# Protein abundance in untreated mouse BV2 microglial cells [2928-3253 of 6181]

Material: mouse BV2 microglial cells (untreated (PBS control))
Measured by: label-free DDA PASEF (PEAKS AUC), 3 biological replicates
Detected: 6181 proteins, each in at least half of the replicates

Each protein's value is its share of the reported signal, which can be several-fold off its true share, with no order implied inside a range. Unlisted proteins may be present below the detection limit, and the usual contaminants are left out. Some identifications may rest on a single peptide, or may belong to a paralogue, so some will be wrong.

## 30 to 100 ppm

| symbol | accession | protein |
| --- | --- | --- |
| Aak1 | Q3UHJ0 | AP2-associated protein kinase 1 |
| Aasdhppt | Q9CQF6 | L-aminoadipate-semialdehyde dehydrogenase-phosphopantetheinyl transferase |
| Abcb1b | P06795 | ATP-dependent translocase ABCB1 |
| Acp6 | Q8BP40 | Lysophosphatidic acid phosphatase type 6 |
| Acyp1 | P56376 | Acylphosphatase-1 |
| Adarb1 | Q91ZS8 | Double-stranded RNA-specific editase 1 |
| Adck1 | Q9D0L4 | AarF domain-containing protein kinase 1 |
| Afg3l1 | Q920A7 | Mitochondrial inner membrane m-AAA protease component AFG3L1 |
| Aftph | Q80WT5 | Aftiphilin |
| Aim2 | Q91VJ1 | Interferon-inducible protein AIM2 |
| Akap13 | E9Q394 | A-kinase anchor protein 13 |
| Akr1b7 | P21300 | Aldo-keto reductase family 1 member B7 |
| Alox5ap | P30355 | Arachidonate 5-lipoxygenase-activating protein |
| Anapc7 | Q9WVM3 | Anaphase-promoting complex subunit 7 |
| Ano6 | Q6P9J9 | Anoctamin-6 |
| Ap3s1 | Q9DCR2 | AP-3 complex subunit sigma-1 |
| Apoe | P08226 | Apolipoprotein E |
| Appl1 | Q8K3H0 | DCC-interacting protein 13-alpha |
| Arf1 | P84078 | ADP-ribosylation factor 1 |
| Arf5 | P84084 | ADP-ribosylation factor 5 |
| Arhgap21 | Q6DFV3 | Rho GTPase-activating protein 21 |
| Arhgap25 | Q8BYW1 | Rho GTPase-activating protein 25 |
| Arid3a | Q62431 | AT-rich interactive domain-containing protein 3A |
| Ascc3 | E9PZJ8 | Activating signal cointegrator 1 complex subunit 3 |
| Aspscr1 | Q8VBT9 | Tether containing UBX domain for GLUT4 |
| Atg4b | Q8BGE6 | Cysteine protease ATG4B |
| Atg5 | Q99J83 | Autophagy protein 5 |
| Atp5mpl | Atp5mpl |  |
| Bag1 | Q60739 | BAG family molecular chaperone regulator 1 |
| Bag3 | Q9JLV1 | BAG family molecular chaperone regulator 3 |
| Bcl2l1 | Q64373 | Bcl-2-like protein 1 |
| Birc5 | O70201 | Baculoviral IAP repeat-containing protein 5 |
| Blm | O88700 | RecQ-like DNA helicase BLM |
| Brap | Q99MP8 | BRCA1-associated protein |
| Brd3 | Q8K2F0 | Bromodomain-containing protein 3 |
| Bst2 | Q8R2Q8 | Bone marrow stromal antigen 2 |
| C2cd5 | Q7TPS5 | C2 domain-containing protein 5 |
| Camk1 | Q91YS8 | Calcium/calmodulin-dependent protein kinase type 1 |
| Cand2 | Q6ZQ73 | Cullin-associated NEDD8-dissociated protein 2 |
| Ccdc59 | Q8R2N0 | Thyroid transcription factor 1-associated protein 26 |
| Ccdc6 | D3YZP9 | Coiled-coil domain-containing protein 6 |
| Ccdc85c | E9Q6B2 | Coiled-coil domain-containing protein 85C |
| Ccl21b | P86792 | C-C motif chemokine 21b |
| Ccnk | O88874 | Cyclin-K |
| Cd48 | P18181 | CD48 antigen |
| Cd82 | P40237 | CD82 antigen |
| Cd86 | P42082 | T-lymphocyte activation antigen CD86 |
| Cdc16 | Q8R349 | Cell division cycle protein 16 homolog |
| Cdca2 | Q14B71 | Cell division cycle-associated protein 2 |
| Cdipt | Q8VDP6 | CDP-diacylglycerol--inositol 3-phosphatidyltransferase |
| Cdk13 | Q69ZA1 | Cyclin-dependent kinase 13 |
| Celf2 | Q9Z0H4 | CUGBP Elav-like family member 2 |
| Cep55 | Q8BT07 | Centrosomal protein of 55 kDa |
| Chd8 | Q09XV5 | Chromodomain-helicase-DNA-binding protein 8 |
| Chek1 | O35280 | Serine/threonine-protein kinase Chk1 |
| Cip2a | Q8BWY9 | Protein CIP2A |
| Cmtm3 | Q99LJ5 | CKLF-like MARVEL transmembrane domain-containing protein 3 |
| Cmtr1 | Q9DBC3 | Cap-specific mRNA (nucleoside-2'-O-)-methyltransferase 1 |
| Cnih4 | Q9CX13 | Protein cornichon homolog 4 |
| Cnp | P16330 | 2',3'-cyclic-nucleotide 3'-phosphodiesterase |
| Commd10 | Q8JZY2 | COMM domain-containing protein 10 |
| Commd5 | Q8R395 | COMM domain-containing protein 5 |
| Cox15 | Q8BJ03 | Heme A synthase COX15 |
| Cox7a1 | P56392 | Cytochrome c oxidase subunit 7A1, mitochondrial |
| Cpped1 | Q8BFS6 | Serine/threonine-protein phosphatase CPPED1 |
| Ctbp1 | O88712 | C-terminal-binding protein 1 |
| Ctss | O70370 | Cathepsin S |
| Cyb5r4 | Q3TDX8 | Cytochrome b5 reductase 4 |
| Ddrgk1 | Q80WW9 | DDRGK domain-containing protein 1 |
| Ddt | O35215 | D-dopachrome decarboxylase |
| Ddx3x | Q62167 | ATP-dependent RNA helicase DDX3X |
| Ddx49 | Q4FZF3 | Probable ATP-dependent RNA helicase DDX49 |
| Dennd4c | A6H8H2 | DENN domain-containing protein 4C |
| Dhrs7b | Q99J47 | Dehydrogenase/reductase SDR family member 7B |
| Diablo | Q9JIQ3 | Diablo IAP-binding mitochondrial protein |
| Diaph1 | O08808 | Protein diaphanous homolog 1 |
| Dmap1 | Q9JI44 | DNA methyltransferase 1-associated protein 1 |
| Dna2 | Q6ZQJ5 | DNA replication ATP-dependent helicase/nuclease DNA2 |
| Dnaaf5 | B9EJR8 | Dynein axonemal assembly factor 5 |
| Dnajb7 | Q9QYI8 | DnaJ homolog subfamily B member 7 |
| Dpp9 | Q8BVG4 | Dipeptidyl peptidase 9 |
| Dus2 | Q9D7B1 | tRNA-dihydrouridine(20) synthase [NAD(P)+]-like |
| Dvl3 | Q61062 | Segment polarity protein dishevelled homolog DVL-3 |
| Ehbp1l1 | Q99MS7 | EH domain-binding protein 1-like protein 1 |
| Elf1 | Q60775 | ETS-related transcription factor Elf-1 |
| Elovl1 | Q9JLJ5 | Very long chain fatty acid elongase 1 |
| Ensa | P60840 | Alpha-endosulfine |
| Ep300 | B2RWS6 | Histone acetyltransferase p300 |
| Eps15 | P42567 | Epidermal growth factor receptor substrate 15 |
| Eps8 | Q08509 | Epidermal growth factor receptor kinase substrate 8 |
| Ercc3 | P49135 | General transcription and DNA repair factor IIH helicase/translocase subunit XPB |
| Eri1 | Q7TMF2 | 3'-5' exoribonuclease 1 |
| Ess2 | O70279 | Splicing factor ESS-2 homolog |
| Exoc6 | Q8R313 | Exocyst complex component 6 |
| Exosc3 | Q7TQK4 | Exosome complex component RRP40 |
| Exosc5 | Q9CRA8 | Exosome complex component RRP46 |
| Fam111a | Q9D2L9 | Serine protease FAM111A |
| Farp1 | F8VPU2 | FERM, ARHGEF and pleckstrin domain-containing protein 1 |
| Fbxo22 | Q78JE5 | F-box only protein 22 |
| Fgd3 | O88842 | FYVE, RhoGEF and PH domain-containing protein 3 |
| Fig4 | Q91WF7 | Polyphosphoinositide phosphatase |
| Fignl1 | Q8BPY9 | Fidgetin-like protein 1 |
| Fnbp1 | Q80TY0 | Formin-binding protein 1 |
| Fnip1 | Q68FD7 | Folliculin-interacting protein 1 |
| Foxo3 | Q9WVH4 | Forkhead box protein O3 |
| Fpgs | P48760 | Folylpolyglutamate synthase, mitochondrial |
| Gas7 | Q60780 | Growth arrest-specific protein 7 |
| Gba | Gba |  |
| Gcc2 | Q8CHG3 | GRIP and coiled-coil domain-containing protein 2 |
| Gcdh | Q60759 | Glutaryl-CoA dehydrogenase, mitochondrial |
| Gga1 | Q8R0H9 | ADP-ribosylation factor-binding protein GGA1 |
| Gipc1 | Q9Z0G0 | PDZ domain-containing protein GIPC1 |
| Gmpr | Q9DCZ1 | GMP reductase 1 |
| Gna13 | P27601 | Guanine nucleotide-binding protein subunit alpha-13 |
| Gnaq | P21279 | Guanine nucleotide-binding protein G(q) subunit alpha |
| Gnl3l | Q6PGG6 | Guanine nucleotide-binding protein-like 3-like protein |
| Golt1b | Q9CR60 | Vesicle transport protein GOT1B |
| Gpr84 | Q8CIM5 | G-protein coupled receptor 84 |
| Gramd1b | Q80TI0 | Protein Aster-B |
| Grk2 | Q99MK8 | Beta-adrenergic receptor kinase 1 |
| Grn | P28798 | Progranulin |
| H1-0 | P10922 | Histone H1.0 |
| H2-K1 | H2-K1 |  |
| H2-Q10 | P01898 | H-2 class I histocompatibility antigen, Q10 alpha chain |
| Haus1 | Q8BHX1 | HAUS augmin-like complex subunit 1 |
| Haus5 | Q9D786 | HAUS augmin-like complex subunit 5 |
| Herc4 | Q6PAV2 | Probable E3 ubiquitin-protein ligase HERC4 |
| Hexb | P20060 | Beta-hexosaminidase subunit beta |
| Hgs | Q99LI8 | Hepatocyte growth factor-regulated tyrosine kinase substrate |
| Hikeshi | Q9DD02 | Protein Hikeshi |
| Hook3 | Q8BUK6 | Protein Hook homolog 3 |
| Htt | P42859 | Huntingtin |
| Ift22 | Q9DAI2 | Intraflagellar transport protein 22 homolog |
| Igf2r | Q07113 | Cation-independent mannose-6-phosphate receptor |
| Imp4 | Q8VHZ7 | U3 small nucleolar ribonucleoprotein protein IMP4 |
| Inpp5b | Q8K337 | Type II inositol 1,4,5-trisphosphate 5-phosphatase |
| Iscu | Q9D7P6 | Iron-sulfur cluster assembly enzyme ISCU |
| Kctd3 | Q8BFX3 | BTB/POZ domain-containing protein KCTD3 |
| Khdc4 | Q3TCX3 | KH homology domain-containing protein 4 |
| Kif14 | L0N7N1 | Kinesin-like protein KIF14 |
| Kif20b | Q80WE4 | Kinesin-like protein KIF20B |
| Kif3a | P28741 | Kinesin-like protein KIF3A |
| Lcp2 | Q60787 | Lymphocyte cytosolic protein 2 |
| Ldah | Q8BVA5 | Lipid droplet-associated hydrolase |
| Lemd3 | Q9WU40 | Inner nuclear membrane protein Man1 |
| Lin7c | O88952 | Protein lin-7 homolog C |
| Lpcat1 | Q3TFD2 | Lysophosphatidylcholine acyltransferase 1 |
| Lrch3 | Q8BVU0 | DISP complex protein LRCH3 |
| Lrrfip2 | Q91WK0 | Leucine-rich repeat flightless-interacting protein 2 |
| Maip1 | Q8BHE8 | m-AAA protease-interacting protein 1, mitochondrial |
| Map2k3 | O09110 | Dual specificity mitogen-activated protein kinase kinase 3 |
| Mbd2 | Q9Z2E1 | Methyl-CpG-binding domain protein 2 |
| Med15 | Q924H2 | Mediator of RNA polymerase II transcription subunit 15 |
| Men1 | O88559 | Menin |
| Mios | Q8VE19 | GATOR2 complex protein MIOS |
| Mlh1 | Q9JK91 | DNA mismatch repair protein Mlh1 |
| Mndal | D0QMC3 | Myeloid cell nuclear differentiation antigen-like protein |
| Mphosph8 | Q3TYA6 | M-phase phosphoprotein 8 |
| Mpst | Q99J99 | 3-mercaptopyruvate sulfurtransferase |
| Mrpl14 | Q9D1I6 | Large ribosomal subunit protein uL14m |
| Mrpl22 | Q8BU88 | Large ribosomal subunit protein uL22m |
| Mrpl23 | O35972 | Large ribosomal subunit protein uL23m |
| Mrpl27 | Q99N92 | Large ribosomal subunit protein bL27m |
| Mrpl55 | Q9CZ83 | Large ribosomal subunit protein mL55 |
| Mrpl9 | Q99N94 | Large ribosomal subunit protein bL9m |
| Mrps12 | O35680 | Small ribosomal subunit protein uS12m |
| Mrps15 | Q9DC71 | Small ribosomal subunit protein uS15m |
| Mrps2 | Q924T2 | Small ribosomal subunit protein uS2m |
| Mrps24 | Q9CQV5 | Small ribosomal subunit protein uS3m |
| Mrrf | Q9D6S7 | Ribosome-recycling factor, mitochondrial |
| Mtbp | Q8BJS8 | Mdm2-binding protein |
| Mvp | Q9EQK5 | Major vault protein |
| Myb | P06876 | Transcriptional activator Myb |
| Naa35 | Q6PHQ8 | N-alpha-acetyltransferase 35, NatC auxiliary subunit |
| Ncald | Q91X97 | Neurocalcin-delta |
| Ncf4 | P97369 | Neutrophil cytosol factor 4 |
| Ndufaf1 | Q9CWX2 | Complex I intermediate-associated protein 30, mitochondrial |
| Ndufb9 | Q9CQJ8 | NADH dehydrogenase [ubiquinone] 1 beta subcomplex subunit 9 |
| Nedd4l | Q8CFI0 | E3 ubiquitin-protein ligase NEDD4-like |
| Nek7 | Q9ES74 | Serine/threonine-protein kinase Nek7 |
| Neurl4 | Q5NCX5 | Neuralized-like protein 4 |
| Ninj1 | O70131 | Ninjurin-1 |
| Nme4 | Q9WV84 | Nucleoside diphosphate kinase, mitochondrial |
| Nnt | Q61941 | NAD(P) transhydrogenase, mitochondrial |
| Nqo2 | Q9JI75 | Ribosyldihydronicotinamide dehydrogenase [quinone] |
| Nsd3 | Q6P2L6 | Histone-lysine N-methyltransferase NSD3 |
| Nup42 | Q8CIC2 | Nucleoporin NUP42 |
| Odr4 | Q4PJX1 | Protein odr-4 homolog |
| Oga | Q9EQQ9 | Protein O-GlcNAcase |
| Orc2 | Q60862 | Origin recognition complex subunit 2 |
| Ovca2 | Q9D7E3 | Esterase OVCA2 |
| Oxa1l | Q8BGA9 | Mitochondrial inner membrane protein OXA1L |
| Pacs1 | Q8K212 | Phosphofurin acidic cluster sorting protein 1 |
| Parp14 | Q2EMV9 | Protein mono-ADP-ribosyltransferase PARP14 |
| Parp3 | Q3ULW8 | Protein mono-ADP-ribosyltransferase PARP3 |
| Pclaf | Q9CQX4 | PCNA-associated factor |
| Pdcd10 | Q8VE70 | Programmed cell death protein 10 |
| Pdia5 | Q921X9 | Protein disulfide-isomerase A5 |
| Pea15 | Q62048 | Astrocytic phosphoprotein PEA-15 |
| Pelo | Q80X73 | Protein pelota homolog |
| Pfkm | P47857 | ATP-dependent 6-phosphofructokinase, muscle type |
| Pgm2 | Q7TSV4 | Phosphopentomutase |
| Phc2 | Q9QWH1 | Polyhomeotic-like protein 2 |
| Phf6 | Q9D4J7 | PHD finger protein 6 |
| Phykpl | Q8R1K4 | 5-phosphohydroxy-L-lysine phospho-lyase |
| Pi4kb | Q8BKC8 | Phosphatidylinositol 4-kinase beta |
| Pigs | Q6PD26 | GPI-anchor transamidase component PIGS |
| Pikfyve | Q9Z1T6 | 1-phosphatidylinositol 3-phosphate 5-kinase |
| Plod2 | Q9R0B9 | Procollagen-lysine,2-oxoglutarate 5-dioxygenase 2 |
| Pmf1 | Q9CPV5 | Polyamine-modulated factor 1 |
| Poglut1 | Q8BYB9 | Protein O-glucosyltransferase 1 |
| Polr2c | P97760 | DNA-directed RNA polymerase II subunit RPB3 |
| Polr3c | Q9D483 | DNA-directed RNA polymerase III subunit RPC3 |
| Pon2 | Q62086 | Serum paraoxonase/arylesterase 2 |
| Ppm1b | P36993 | Protein phosphatase 1B |
| Ppp1cb | P62141 | Serine/threonine-protein phosphatase PP1-beta catalytic subunit |
| Ppp1r12c | Q3UMT1 | Protein phosphatase 1 regulatory subunit 12C |
| Ppp3ca | P63328 | Protein phosphatase 3 catalytic subunit alpha |
| Prkaa1 | Q5EG47 | 5'-AMP-activated protein kinase catalytic subunit alpha-1 |
| Prkar1b | P12849 | cAMP-dependent protein kinase type I-beta regulatory subunit |
| Prorp | Q8JZY4 | Mitochondrial ribonuclease P catalytic subunit |
| Prpf40b | Q80W14 | Pre-mRNA-processing factor 40 homolog B |
| Prps2 | Q9CS42 | Ribose-phosphate pyrophosphokinase 2 |
| Psmb10 | O35955 | Proteasome subunit beta type-10 |
| Ptprj | Q64455 | Receptor-type tyrosine-protein phosphatase eta |
| Qtrt2 | B8ZXI1 | Queuine tRNA-ribosyltransferase accessory subunit 2 |
| Rabep2 | Q91WG2 | Rab GTPase-binding effector protein 2 |
| Rbfox1 | Q9JJ43 | RNA binding protein fox-1 homolog 1 |
| Rbm4 | Q8C7Q4 | RNA-binding protein 4 |
| Rbm4b | Q8VE92 | RNA-binding protein 4B |
| Rdh13 | Q8CEE7 | Retinol dehydrogenase 13 |
| Rer1 | Q9CQU3 | Protein RER1 |
| Rgs10 | Q9CQE5 | Regulator of G-protein signaling 10 |
| Rida | P52760 | 2-iminobutanoate/2-iminopropanoate deaminase |
| Rilpl2 | Q99LE1 | RILP-like protein 2 |
| Rin3 | P59729 | Ras and Rab interactor 3 |
| Rmdn3 | Q3UJU9 | Regulator of microtubule dynamics protein 3 |
| Rnaseh2b | Q80ZV0 | Ribonuclease H2 subunit B |
| Rnf114 | Q9ET26 | E3 ubiquitin-protein ligase RNF114 |
| Rnf115 | Q9D0C1 | E3 ubiquitin-protein ligase RNF115 |
| RO60 | O08848 | RNA-binding protein Ro60 |
| Rpl35a | O55142 | Large ribosomal subunit protein eL33 |
| Rpp40 | Q8R1F9 | Ribonuclease P protein subunit p40 |
| Rprd2 | Q6NXI6 | Regulation of nuclear pre-mRNA domain-containing protein 2 |
| Rraga | Q80X95 | Ras-related GTP-binding protein A |
| Rragc | Q99K70 | Ras-related GTP-binding protein C |
| Rsad2 | Q8CBB9 | S-adenosylmethionine-dependent nucleotide dehydratase RSAD2 |
| RtcA | Q9D7H3 | RNA 3'-terminal phosphate cyclase |
| Runx1 | Q03347 | Runt-related transcription factor 1 |
| S100a13 | P97352 | Protein S100-A13 |
| Sap130 | Q8BIH0 | Histone deacetylase complex subunit SAP130 |
| Sars2 | Q9JJL8 | Serine--tRNA ligase, mitochondrial |
| Scn2b | Q56A07 | Sodium channel regulatory subunit beta-2 |
| Scrn2 | Q8VCA8 | Secernin-2 |
| Sdf4 | Q61112 | 45 kDa calcium-binding protein |
| Sec61a1 | P61620 | Protein transport protein Sec61 subunit alpha isoform 1 |
| Selenos | Q9BCZ4 | Selenoprotein S |
| Serpinb1b | Q8VHP7 | Leukocyte elastase inhibitor B |
| Setd2 | E9Q5F9 | Histone-lysine N-methyltransferase SETD2 |
| Sgo2 | Sgo2 |  |
| Sipa1 | P46062 | Signal-induced proliferation-associated protein 1 |
| Slc25a10 | Q9QZD8 | Mitochondrial dicarboxylate carrier |
| Slc25a32 | Q8BMG8 | Solute carrier family 25 member 32 |
| Slc7a1 | Q09143 | High affinity cationic amino acid transporter 1 |
| Slc9a1 | Q61165 | Sodium/hydrogen exchanger 1 |
| Smarcad1 | Q04692 | SWI/SNF-related matrix-associated actin-dependent regulator of chromatin subfamily A containing DEAD/H box 1 |
| Smg8 | Q8VE18 | Nonsense-mediated mRNA decay factor SMG8 |
| Sntb2 | Q61235 | Beta-2-syntrophin |
| Spast | Q9QYY8 | Spastin |
| Spc24 | Q9D083 | Kinetochore protein Spc24 |
| Spcs3 | Q6ZWQ7 | Signal peptidase complex subunit 3 |
| Spg21 | Q9CQC8 | Maspardin |
| Sptlc1 | O35704 | Serine palmitoyltransferase 1 |
| Srbd1 | Q497V5 | S1 RNA-binding domain-containing protein 1 |
| Srgap2 | Q91Z67 | SLIT-ROBO Rho GTPase-activating protein 2 |
| Srp9 | P49962 | Signal recognition particle 9 kDa protein |
| Stau2 | Q8CJ67 | Double-stranded RNA-binding protein Staufen homolog 2 |
| Stx7 | O70439 | Syntaxin-7 |
| Stxbp1 | O08599 | Syntaxin-binding protein 1 |
| Syne1 | Q6ZWR6 | Nesprin-1 |
| Synj1 | Q8CHC4 | Synaptojanin-1 |
| Taok3 | Q8BYC6 | Serine/threonine-protein kinase TAO3 |
| Tarbp2 | P97473 | RISC-loading complex subunit TARBP2 |
| Tcf20 | Q9EPQ8 | Transcription factor 20 |
| Tent4b | Q68ED3 | Terminal nucleotidyltransferase 4B |
| Thumpd3 | P97770 | tRNA (guanine(6)-N(2))-methyltransferase THUMP3 |
| Timm29 | Q8BGX2 | Mitochondrial import inner membrane translocase subunit Tim29 |
| Tipin | Q91WA1 | TIMELESS-interacting protein |
| Tmco1 | Q921L3 | Calcium load-activated calcium channel |
| Tmem120a | Q8C1E7 | Transmembrane protein 120A |
| Tmem30a | Q8VEK0 | Cell cycle control protein 50A |
| Tnpo2 | Q99LG2 | Transportin-2 |
| Toe1 | Q9D2E2 | Target of EGR1 protein 1 |
| Tomm20 | Q9DCC8 | Mitochondrial import receptor subunit TOM20 homolog |
| Top3b | Q9Z321 | DNA topoisomerase 3-beta-1 |
| Tor1a | Q9ER39 | Torsin-1A |
| Tp53bp1 | P70399 | TP53-binding protein 1 |
| Tpm1 | P58771 | Tropomyosin alpha-1 chain |
| Trmt10a | Q8C1Z8 | tRNA methyltransferase 10 homolog A |
| Trmt1l | A2RSY6 | tRNA (guanine(27)-N(2))-dimethyltransferase |
| Trub1 | Q8C0D0 | Pseudouridylate synthase TRUB1 |
| Tsc2 | Q61037 | Tuberin |
| Tsc22d4 | Q9EQN3 | TSC22 domain family protein 4 |
| Ttpal | Q9D3D0 | Alpha-tocopherol transfer protein-like |
| Tut1 | Q8R3F9 | Speckle targeted PIP5K1A-regulated poly(A) polymerase |
| Ubn2 | Q80WC1 | Ubinuclein-2 |
| Ubr4 | A2AN08 | E3 ubiquitin-protein ligase UBR4 |
| Ubxn6 | Q99PL6 | UBX domain-containing protein 6 |
| Ufc1 | Q9CR09 | Ubiquitin-fold modifier-conjugating enzyme 1 |
| Uri1 | Q3TLD5 | Unconventional prefoldin RPB5 interactor |
| Vps33b | P59016 | Vacuolar protein sorting-associated protein 33B |
| Vps36 | Q91XD6 | Vacuolar protein-sorting-associated protein 36 |
| Wac | Q924H7 | WW domain-containing adapter protein with coiled-coil |
| Washc1 | Q8VDD8 | WASH complex subunit 1 |
| Washc4 | Q3UMB9 | WASH complex subunit 4 |
| Wdfy3 | Q6VNB8 | WD repeat and FYVE domain-containing protein 3 |
| Wdr26 | Q8C6G8 | WD repeat-containing protein 26 |
| Wdr81 | Q5ND34 | WD repeat-containing protein 81 |
| Wdr91 | Q7TMQ7 | WD repeat-containing protein 91 |
| Wipi2 | Q80W47 | WD repeat domain phosphoinositide-interacting protein 2 |
| Ywhag | P61982 | 14-3-3 protein gamma |
| Yy2 | Q3TTC2 | Transcription factor YY2 |
| Zc3h8 | Q9JJ48 | Zinc finger CCCH domain-containing protein 8 |
| Znfx1 | Q8R151 | NFX1-type zinc finger-containing protein 1 |
| Zrsr2 | Q62377 | U2 small nuclear ribonucleoprotein auxiliary factor 35 kDa subunit-related protein 2 |
| Zyx | Q62523 | Zyxin |